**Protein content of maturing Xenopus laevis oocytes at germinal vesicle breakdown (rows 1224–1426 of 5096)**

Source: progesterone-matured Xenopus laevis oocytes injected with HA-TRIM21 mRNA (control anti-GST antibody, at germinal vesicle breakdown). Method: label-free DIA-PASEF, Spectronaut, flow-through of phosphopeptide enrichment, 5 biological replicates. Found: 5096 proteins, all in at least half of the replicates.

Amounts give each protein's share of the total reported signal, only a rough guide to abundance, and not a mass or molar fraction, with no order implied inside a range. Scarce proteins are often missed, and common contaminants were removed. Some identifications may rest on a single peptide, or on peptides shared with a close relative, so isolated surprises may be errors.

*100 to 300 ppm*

| Gene | Description |
| --- | --- |
| acadsb.L | Short/branched chain specific acyl-CoA dehydrogenase, mitochondrial |
| actn2.L | Alpha-actinin-2 |
| actr3-b | Actin-related protein 3-B |
| alox12b.S | Arachidonate 12-lipoxygenase, 12R type S homeolog |
| apex1.L | DNA-(apurinic or apyrimidinic site) endonuclease |
| atp5f1c.S | ATP synthase subunit gamma |
| camk2g.L | calcium/calmodulin-dependent protein kinase |
| carhsp1.S | calcium regulated Heat Stable protein 1 S homeolog isoform X1 |
| csn1 | COP9 signalosome complex subunit 1 |
| csnk2a2.S | Casein kinase II subunit alpha' isoform X1 |
| cul3a/cul3b | Cullin-3-A |
| dbt.S | Dihydrolipoamide acetyltransferase component of pyruvate dehydrogenase complex |
| ddah2.S | dimethylargininase |
| dnajc9.L | DnaJ heat shock protein family (Hsp40) member C9 L homeolog |
| g3bp2.S | Ras GTPase-activating protein-binding protein 2 isoform X2 |
| galc.L | Galactocerebrosidase |
| gba1.L | Glucosylceramidase |
| hsd17b8.S | Estradiol 17-beta-dehydrogenase 8 |
| ipo4.L | Importin-4 |
| LOC108699292 | Eukaryotic translation initiation factor 2 subunit 1 |
| LOC108699645 | protein S100-A13 |
| LOC108703717 | Microtubule-associated protein 1S |
| LOC108708105 | CDGSH iron-sulfur domain-containing protein 3, mitochondrial |
| LOC108713093 | ADP-ribosylation factor-like protein 8B-A |
| LOC108715400 | RNA polymerase II degradation factor 1 |
| LOC108719847 | Supervillin isoform X4 |
| LOC121397210 | Uncharacterized protein LOC121397210 isoform X2 |
| LOC495515 | Protein arginine N-methyltransferase 5 |
| macrod2 | ADP-ribose glycohydrolase MACROD2 |
| manf.S | Mesencephalic astrocyte-derived neurotrophic factor |
| mcts1-b | Malignant T-cell-amplified sequence 1-B |
| MGC79752.L | MGC79752 protein L homeolog |
| mrpl16.S | Large ribosomal subunit protein uL16m |
| mrpl2.L | MGC84466 protein |
| mrpl21.L | 39S ribosomal protein L21, mitochondrial |
| mrpl22.L | Large ribosomal subunit protein uL22m |
| mrpl45 | Large ribosomal subunit protein mL45 |
| naa35.S | N-alpha-acetyltransferase 35, NatC auxiliary subunit |
| ndrg2 | Protein NDRG2 |
| necap1.S | Adaptin ear-binding coat-associated protein 1 |
| nenf.L | Neudesin |
| nipsnap2.L | Protein NipSnap homolog 2 |
| nme4.L | Nucleoside diphosphate kinase |
| nmt2.S | Glycylpeptide N-tetradecanoyltransferase |
| nploc4.L | Nuclear protein localization protein 4 homolog |
| nup85 | Nuclear pore complex protein Nup85 |
| osbp.L | Oxysterol-binding protein |
| pdcd4.L | Programmed cell death protein 4 |
| pdlim1.S | MGC53685 protein |
| pepd.S | MGC64570 protein |
| pgls.S | 6-phosphogluconolactonase |
| phf20.L | PHD finger protein 20 isoform X3 |
| plaa | Phospholipase A-2-activating protein |
| poglut3.L | LOC443629 protein |
| pola1 | DNA polymerase alpha catalytic subunit |
| ppp3ca.S | Serine/threonine-protein phosphatase |
| psma3.S | Proteasome subunit alpha type |
| psmc3-b | 26S proteasome regulatory subunit 6A-B |
| pter | N-acetyltaurine hydrolase |
| ptpa.L | Serine/threonine-protein phosphatase 2A activator |
| rps16.L | Small ribosomal subunit protein uS9 |
| rsu1.L | MGC82873 protein |
| sars1.L | serine--tRNA ligase |
| sephs3.L | selenide, water dikinase |
| sf3b3.L | Splicing factor 3B subunit 3 |
| sh3bgrl.L | SH3 domain-binding glutamic acid-rich-like protein |
| sirt5-b | NAD-dependent protein deacylase sirtuin-5B, mitochondrial |
| snx1.S | Sorting nexin-1 |
| sypl1.L | Synaptophysin-like protein 1 isoform X1 |
| thg1l.L | Probable tRNA(His) guanylyltransferase |
| thul16.L | Thyroid hormone up-regulated protein (Gene 16) L homeolog isoform X1 |
| tollip-b | Toll-interacting protein B |
| tubb3.S | Tubulin beta chain |
| txndc12.L | Thioredoxin domain-containing protein 12 |
| XELAEV_18008004mg | Receptor expression-enhancing protein |
| XELAEV_18010555mg | RanBD1 domain-containing protein |
| XELAEV_18019089mg | Importin N-terminal domain-containing protein |
| XELAEV_18022251mg | Metastasis-associated protein MTA2 |
| XELAEV_18026267mg | Calpain-2 catalytic subunit |
| XELAEV_18027340mg | glutathione transferase |
| XELAEV_18030881mg | Paraoxonase |
| XELAEV_18033916mg | 14-3-3 domain-containing protein |
| XELAEV_18037108mg | Eukaryotic translation initiation factor 4E-binding protein 2 |
| XELAEV_18037678mg | Splicing factor U2AF subunit |
| XELAEV_18039156mg | Complement C4 gamma chain |
| XELAEV_18041832mg | Proteasome subunit beta |
| XELAEV_18042446mg | Choline/carnitine acyltransferase domain-containing protein |
| XELAEV_18042469mg | dimethylargininase |
| XELAEV_18043644mg | Proteasome inhibitor PI31 subunit |
| XELAEV_18047719mg | Enoyl-CoA delta isomerase 1, mitochondrial |
| zar2.L | Zygote arrest protein 2.L |

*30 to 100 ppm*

| Gene | Protein name |
| --- | --- |
| acsl4.L | long-chain-fatty-acid--CoA ligase |
| ap2m1 | AP-2 complex subunit mu |
| arpc2-a | Actin-related protein 2/3 complex subunit 2-A |
| asrgl1 | Isoaspartyl peptidase/L-asparaginase |
| atox1.L | Copper transport protein ATOX1 |
| atox1.S | Copper transport protein ATOX1 |
| atp1a1 | Sodium/potassium-transporting ATPase subunit alpha-1 |
| c1qbp.S | Complement component 1 Q subcomponent-binding protein, mitochondrial |
| c3.L | Complement C3 |
| cdc42.S | Cell division control protein 42 homolog |
| cdv3-b | Protein CDV3 homolog B |
| ckap5-a | Cytoskeleton-associated protein 5-A |
| coq6.L | Ubiquinone biosynthesis monooxygenase COQ6, mitochondrial |
| csde1.L | Cold shock domain containing E1 L homeolog isoform X2 |
| cyb5r3.L | NADH-cytochrome b5 reductase |
| ddt-a | D-dopachrome decarboxylase-A |
| decr1.L | 2,4-dienoyl-CoA reductase [(3E)-enoyl-CoA-producing], mitochondrial |
| dlgap5.L | Uncharacterized protein LOC735156 isoform X7 |
| dmd.1.L | Dystrophin |
| dnajc7.L | DnaJ homolog subfamily C member 7 |
| eif2b5.S | eIF-2B GDP-GTP exchange factor subunit epsilon |
| eif3i | Eukaryotic translation initiation factor 3 subunit I |
| eif3i.S | Eukaryotic translation initiation factor 3 subunit I |
| eno1.L | phosphopyruvate hydratase |
| etfb.S | Electron transfer flavoprotein subunit beta |
| fam114a1.L | protein NOXP20 isoform X1 |
| flnb.L | Filamin-B isoform X3 |
| g6pd.L | Glucose-6-phosphate 1-dehydrogenase |
| glo1.S | Lactoylglutathione lyase |
| hint1.L | Adenosine 5'-monophosphoramidase HINT1 |
| hoxb1.S | Homeobox protein Hox-B1 |
| hsph1.S | Heat shock protein 105 kDa |
| idh1.S | Isocitrate dehydrogenase |
| impa2.L | Inositol-1-monophosphatase |
| ipo9.S | Importin-9 |
| kntc1.L | Kinetochore-associated protein 1 isoform X1 |
| LOC100037176 | LOC100037176 protein |
| LOC108696665 | Myosin-10 isoform X6 |
| LOC108702554 | Glycylpeptide N-tetradecanoyltransferase |
| LOC108710817 | Gem-associated protein 5-like isoform X3 |
| LOC108715337 | Zona pellucida sperm-binding protein 3 |
| LOC446962 | LOC446962 protein |
| lsm1.L | U6 snRNA-associated Sm-like protein LSm1 |
| man2c1.L | alpha-mannosidase |
| map4.L | Microtubule-associated protein |
| mars1.L | Methionine--tRNA ligase, cytoplasmic |
| MGC83201 | glutamine--fructose-6-phosphate transaminase (isomerizing) |
| mmut.S | Methylmalonyl-CoA mutase, mitochondrial |
| mrpl18.L | 39S ribosomal protein L18, mitochondrial |
| mrpl28 | Large ribosomal subunit protein bL28m |
| mrpl42.S | Large ribosomal subunit protein mL42 |
| mtpn.L | Myotrophin-like |
| mycbp.L | c-Myc-binding protein |
| naa10.S | N-terminal amino-acid N(alpha)-acetyltransferase NatA |
| ndufa5.S | NADH dehydrogenase [ubiquinone] 1 alpha subcomplex subunit 5 |
| nherf1.L | Na(+)/H(+) exchange regulatory cofactor NHE-RF1 |
| nit2b | Omega-amidase NIT2-B |
| nudt9.L | Nudix-type motif 9 isoform X3 |
| osgep | tRNA N6-adenosine threonylcarbamoyltransferase |
| pdhb.L | Pyruvate dehydrogenase E1 component subunit beta |
| pfn1.L | Profilin |
| pgm2l1.L | Phosphoglucomutase-2 |
| pls3.S | Plastin-3 |
| pnpt1.S | polyribonucleotide nucleotidyltransferase |
| pold3.L | DNA polymerase delta subunit 3 |
| ppif.L | Peptidyl-prolyl cis-trans isomerase |
| ppih.L | Peptidyl-prolyl cis-trans isomerase |
| ppp1r11 | E3 ubiquitin-protein ligase PPP1R11 |
| ppp5c.L | Serine/threonine-protein phosphatase |
| prmt1-b | Protein arginine N-methyltransferase 1-B |
| rasa1.S | Ras GTPase-activating protein 1 isoform X4 |
| rbx1.S | RING-box protein 1 |
| rfc2.L | Replication factor C subunit 2 |
| rpn1.L | Dolichyl-diphosphooligosaccharide--protein glycosyltransferase subunit 1 |
| rps10 | Small ribosomal subunit protein eS10 |
| spr | Sepiapterin reductase |
| supt16h | FACT complex subunit SPT16 |
| tbcd.L | Tubulin-specific chaperone D |
| tfg.L | TRK-fused A isoform X1 |
| tmsb4 | Thymosin beta-4 |
| tnpo1.S | Transportin 1 S homeolog isoform X1 |
| txnrd3.S | thioredoxin-disulfide reductase |
| uba52.L | Ubiquitin-ribosomal protein eL40 fusion protein |
| ube2v2.L | Ubiquitin-conjugating enzyme E2 variant 2 |
| uchl3.S | Ubiquitin carboxyl-terminal hydrolase |
| uggt2.L | UDP-glucose:glycoprotein glucosyltransferase 2 |
| vbp1.S | Prefoldin subunit 3 |
| vldlr.S | Very low-density lipoprotein receptor isoform X1 |
| vtgb1.S | Vitellogenin-B2 |
| XELAEV_18005306mg | Amidophosphoribosyltransferase |
| XELAEV_18005621mg | Exosome complex component RRP45 |
| XELAEV_18005697mg | tRNA-binding domain-containing protein |
| XELAEV_18009750mg | SGTA homodimerisation domain-containing protein |
| XELAEV_18010053mg | Uncharacterized protein |
| XELAEV_18010071mg | Glycine cleavage system P protein |
| XELAEV_18010694mg | AAA+ ATPase domain-containing protein |
| XELAEV_18013609mg | IF rod domain-containing protein |
| XELAEV_18015438mg | Complement component 1 Q subcomponent-binding protein, mitochondrial |
| XELAEV_18016116mg | Importin subunit alpha |
| XELAEV_18018235mg | Galactokinase 2 |
| XELAEV_18019010mg | Hsp90 chaperone protein kinase-targeting subunit |
| XELAEV_18021470mg | Heat shock 70 kDa protein 4 |
| XELAEV_18024007mg | Ubiquinol-cytochrome c reductase core protein 1 |
| XELAEV_18024624mg | Proteasome subunit alpha type |
| XELAEV_18028434mg | Translation initiation factor eIF-2B subunit delta |
| XELAEV_18033949mg | NudC domain-containing protein 1 |
| XELAEV_18035316mg | Exonuclease domain-containing protein |
| XELAEV_18037088mg | DNA replication ATP-dependent helicase/nuclease |
| XELAEV_18039128mg | Prefoldin subunit 6 |
| XELAEV_18041212mg | RNA transcription, translation and transport factor protein |
| XELAEV_18043955mg | C2 domain-containing protein |
| XELAEV_18044360mg | Translin |